## Proteins co-purifying with GFP-Atg11 in phosphate-starved Saccharomyces cerevisiae expressing wild-type Pho81

GFP-tagged Atg11 was pulled down with anti-GFP from phosphate-starved yeast lacking the chromosomal PHO81 gene but carrying plasmid-borne, mCherry-tagged wild-type Pho81, and compared with pull-downs of GFP alone. Atg11 is the scaffold of the Atg1 kinase complex that binds selective autophagy receptors. Pho81 binds Atg11 through an Atg11/FIP200-interaction motif.

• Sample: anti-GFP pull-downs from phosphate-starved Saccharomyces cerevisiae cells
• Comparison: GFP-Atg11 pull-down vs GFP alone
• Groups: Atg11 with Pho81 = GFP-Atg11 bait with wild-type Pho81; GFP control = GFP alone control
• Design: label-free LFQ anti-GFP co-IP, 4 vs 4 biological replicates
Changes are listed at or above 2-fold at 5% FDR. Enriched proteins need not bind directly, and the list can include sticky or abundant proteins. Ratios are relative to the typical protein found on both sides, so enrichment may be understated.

Of 808 proteins compared, 72 were enriched.

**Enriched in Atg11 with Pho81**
Autophagy-related protein 11 (ATG11) [Q12527]: 130000×, 4/4 agree; Autophagy-related protein 17 (ATG17) [Q06410]: 8600×, 4/4 agree; Transposon Ty2-C Gag-Pol polyprotein (TY2B-C) [P25384]: 300×, 4/4 agree; Eukaryotic translation initiation factor 3 subunit A (RPG1) [P38249]: 290×, 4/4 agree; Vacuolar aminopeptidase 1 (APE1) [P14904]: 160×, 4/4 agree; Transposon Ty1-PR2 Gag-Pol polyprotein (TY1B-PR2/TY1B-DR5) [P0C2J0]: 160×, 4/4 agree; Transposon Ty1-MR1 Gag-Pol polyprotein (TY1B-MR1) [Q04214]: 140×, 4/4 agree; Serine/threonine-protein kinase RCK2 (RCK2) [P38623]: 140×, 4/4 agree; Eukaryotic translation initiation factor 3 subunit I (TIF34) [P40217]: 100×, 4/4 agree; Transposon Ty1-PR1 Gag polyprotein (TY1A-PR1/TY1A-A/TY1A-DR4) [P0CX58]: 90×, 4/4 agree; Eukaryotic translation initiation factor 3 subunit C (NIP1) [P32497]: 86×, 4/4 agree; Transposon Ty1-PL Gag polyprotein (TY1A-PL/TY1A-LR2/TY1A-ER1/…) [P0CX73]: 82×, 4/4 agree; Eukaryotic translation initiation factor 3 subunit B (PRT1) [P06103]: 68×, 4/4 agree; Phosphate system positive regulatory protein PHO81 (PHO81) [P17442]: 44×, 4/4 agree; Transposon Ty1-ER1 Gag-Pol polyprotein (TY1B-ER1) [Q03612]: 39×, 4/4 agree; Cytosolic neutral trehalase (NTH1) [P32356]: 23×, 4/4 agree; Increased copper sensitivity protein 2 (ICS2) [P38284]: 21×, 4/4 agree; Eukaryotic translation initiation factor 3 subunit G (TIF35) [Q04067]: 21×, 4/4 agree; Protein SSD1 (SSD1) [P24276]: 20×, 4/4 agree; GTP cyclohydrolase 1 (FOL2) [P51601]: 16×, 4/4 agree; Alpha-mannosidase (AMS1) [P22855]: 15×, 4/4 agree; Myosin-1 (MYO1) [P08964]: 15×, 4/4 agree; Protein yippee-like MOH1 (MOH1) [P38191]: 13×, 4/4 agree; Transketolase 2 (TKL2) [P33315]: 13×, 4/4 agree.
Protein BMH1 (BMH1) [P29311]: 12×, 4/4 agree; Heat shock protein 42 (HSP42) [Q12329]: 9.4×, 4/4 agree; Glutathione S-transferase 1 (GTT1) [P40582]: 8.9×, 4/4 agree; Probable diacetyl reductase [(R)-acetoin forming] 2 (BDH2) [P39713]: 7.7×, 4/4 agree; Vacuolar protein sorting-associated protein 17 (VPS17) [P32913]: 7.6×, 4/4 agree; Inactive diphosphatase DCS2 (DCS2) [Q12123]: 6.7×, 4/4 agree; Heterotrimeric G protein gamma subunit GPG1 (GPG1) [P53130]: 5.6×, 4/4 agree; Clathrin heavy chain (CHC1) [P22137]: 4.9×, 4/4 agree; RNA-binding suppressor of PAS kinase protein 1 (RBS1) [Q05672]: 4.9×, 4/4 agree; Pyruvate decarboxylase isozyme 3 (PDC6) [P26263]: 4.8×, 4/4 agree; Actin-related protein 2/3 complex subunit 4 (ARC19) [P33204]: 4.7×, 4/4 agree; DNA primase small subunit (PRI1) [P10363]: 4.3×, 4/4 agree; Casein kinase I homolog HRR25 (HRR25) [P29295]: 4.2×, 4/4 agree; Glyceraldehyde-3-phosphate dehydrogenase 2 (TDH2) [P00358]: 3.6×, 4/4 agree; Myosin-2 (MYO2) [P19524]: 3.4×, 4/4 agree; Autophagy-related protein 33 (ATG33) [Q06485]: 3.3×, 4/4 agree; SWI5-dependent HO expression protein 3 (SHE3) [P38272]: 3×, 4/4 agree; Nucleosome assembly protein (NAP1) [P25293]: 2.8×, 4/4 agree; Nucleolar GTP-binding protein 2 (NOG2) [P53742]: 2.7×, 4/4 agree; Glycogen [starch] synthase isoform 2 (GSY2) [P27472]: 2.5×, 4/4 agree; ADP-ribosylation factor 1 (ARF1) [P11076]: 2.5×, 4/4 agree; Glutamate decarboxylase (GAD1) [Q04792]: 2.4×, 4/4 agree; Activator of SKN7 protein 10 (ASK10) [P48361]: 2.4×, 4/4 agree; Regulator of the glycerol channel 1 (RGC1) [Q06108]: 2.3×, 4/4 agree.
Actin (ACT1) [P60010]: 2.2×, 4/4 agree.

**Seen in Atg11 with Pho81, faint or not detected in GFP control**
Autophagy-related protein 29 (ATG29) [Q12092]: 4/4 replicates; Autophagy-related protein 31 (ATG31) [Q12421]: 4/4 replicates; Serine/threonine-protein kinase ATG1 (ATG1) [P53104]: 4/4 replicates; Transposon Ty1-OL Gag-Pol polyprotein (TY1B-OL) [Q12273]: 4/4 replicates; Altered inheritance of mitochondria protein 34, mitochondrial (AIM34) [Q03673]: 4/4 replicates; Serine/threonine-protein kinase MEC1 (MEC1) [P38111]: 4/4 replicates; Protein NBA1 (NBA1) [Q08229]: 4/4 replicates; Autophagy-related protein 9 (ATG9) [Q12142]: 4/4 replicates; Transposon Ty2-C Gag polyprotein (TY2A-C) [P25383]: 4/4 replicates.
3',5'-cyclic-nucleotide phosphodiesterase 1 (PDE1) [P22434]: 4/4 replicates; Transposon Ty1-LR3 Gag-Pol polyprotein (TY1B-LR3) [P0C2I6]: 4/4 replicates; Trafficking protein particle complex subunit 31 (TRS31) [Q03337]: 4/4 replicates; Translation initiation factor eIF2B subunit beta (GCD7) [P32502]: 4/4 replicates; Trafficking protein particle complex subunit 33 (TRS33) [Q99394]: 4/4 replicates; Family of serine hydrolases 3 (FSH3) [Q99369]: 4/4 replicates; E3 ubiquitin-protein ligase TOM1 (TOM1) [Q03280]: 4/4 replicates; Trafficking protein particle complex II-specific subunit 120 (TRS120) [Q04183]: 4/4 replicates; Transposon Ty1-DR3 Gag-Pol polyprotein (TY1B-DR3) [Q99231]: 4/4 replicates.
Copper transport protein CTR1 (CTR1) [P49573]: 4/4 replicates; cAMP-dependent protein kinase type 1 (TPK1) [P06244]: 4/4 replicates; Cytochrome B pre-mRNA-processing protein 2 (CBP2) [P03874]: 4/4 replicates; Trafficking protein particle complex subunit BET3 (BET3) [P36149]: 4/4 replicates; Y' element ATP-dependent helicase YML133C (YML133C/YLL066C/YLL067C/…) [Q03099]: 4/4 replicates.

Besides Atg1, Atg17, Atg29, Atg31 and Atg9, the enriched proteins include aminopeptidase 1 (Ape1) and Gag and Gag-Pol proteins of Ty1 and Ty2 retrotransposons. Ape1 is a cargo that reaches the vacuole through the Atg19–Atg11 selective route. Pho81 is enriched over 40-fold, and several subunits of translation initiation factor eIF3 also co-purify strongly.